# CIP1 (Cyclin-dependent kinase inhibitor CIP1) in Saccharomyces cerevisiae

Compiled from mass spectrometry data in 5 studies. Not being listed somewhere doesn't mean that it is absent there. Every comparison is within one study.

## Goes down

rrp6 deletion vs wild type, both naive [Saccharomyces cerevisiae BY4741 rrp6 deletion cells vs Saccharomyces cerevisiae BY4741 wild-type cells]: 1.6x (n=4)

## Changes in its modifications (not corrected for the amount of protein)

S213 phosphorylation (Q02606): nitrogen starvation vs exponential growth, wild type [Saccharomyces cerevisiae wild-type cells grown in synthetic dextrose complete medium]: 2.9x lower (n=6)
S213 phosphorylation (Q02606): starvation vs exponential growth [Saccharomyces cerevisiae BY4741 cells]: quantified only in Exponential (n=2)
S287 phosphorylation (Q02606): heat shock vs exponential growth, both untreated [Saccharomyces cerevisiae cells grown in SD medium]: quantified only in exponential untreated (n=3)
S287 phosphorylation (Q02606): nitrogen starvation vs exponential growth, wild type [Saccharomyces cerevisiae wild-type cells grown in synthetic dextrose complete medium]: 3x lower (n=6)
S287 phosphorylation (Q02606): starvation vs exponential growth [Saccharomyces cerevisiae BY4741 cells]: 2.3x higher (n=2)
S340 phosphorylation (Q02606): PKA inhibitor vs untreated, in exponential growth [Saccharomyces cerevisiae cells grown in SD medium]: 2.9x higher (n=3)
S345 phosphorylation (Q02606): rapamycin for 1 h vs untreated, in npr1 deletion cells [Saccharomyces cerevisiae cells grown in synthetic dextrose complete medium]: 2.5x higher (n=3)
S345 phosphorylation (Q02606): 8 days of starvation vs exponential growth, both untreated [Saccharomyces cerevisiae cells grown in SD medium]: 4.1x lower (n=3)
T100 phosphorylation (Q02606): nitrogen starvation vs exponential growth, wild type [Saccharomyces cerevisiae wild-type cells grown in synthetic dextrose complete medium]: 2.5x lower (n=6)
T65 phosphorylation (Q02606): rapamycin for 1 h vs untreated, in npr1 deletion cells [Saccharomyces cerevisiae cells grown in synthetic dextrose complete medium]: 2.5x higher (n=3)